PC O-18:3_18:0

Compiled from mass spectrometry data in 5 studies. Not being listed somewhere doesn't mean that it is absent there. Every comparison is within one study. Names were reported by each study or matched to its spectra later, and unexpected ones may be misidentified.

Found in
dorsolateral prefrontal cortex (Homo sapiens) — 1 study
CD8+ T cells (Mus musculus) — 1 study
mPDAC1 cells (Mus musculus) — 1 study
pancreatic cancer cells (Mus musculus) — 1 study
bone marrow-derived macrophages (Mus musculus) — 1 study
liver (Mus musculus) — 1 study
brain (Mus musculus) — 1 study

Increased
lipid-depleted vs lipid-replete serum, in RPMI — KrasG12D; Trp53-null mouse pancreatic ductal adenocarcinoma cells (mPDAC1) cultured in RPMI-1640 — 2.2× (n=3)

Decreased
LPS plus IFNγ vs untreated — bone marrow-derived macrophages from mice — 4.4× (n=4)
phosphoethanolamine (1 day) vs control medium — activated OT-I CD8+ T cells from mice expanded in culture — 2.6× (n=5)
phosphoethanolamine (3 days) vs control medium — activated OT-I CD8+ T cells from mice expanded in culture — 6.6× (n=5)
phosphoethanolamine (5 days) vs control medium — activated OT-I CD8+ T cells from mice expanded in culture — 6.6× (n=5)
lipid-depleted vs lipid-replete serum, in TIFM + arginine — KrasG12D; Trp53-null mouse pancreatic ductal adenocarcinoma cells (mPDAC1) cultured in TIFM supplemented with 1.149 mM arginine — 1.7× (n=3)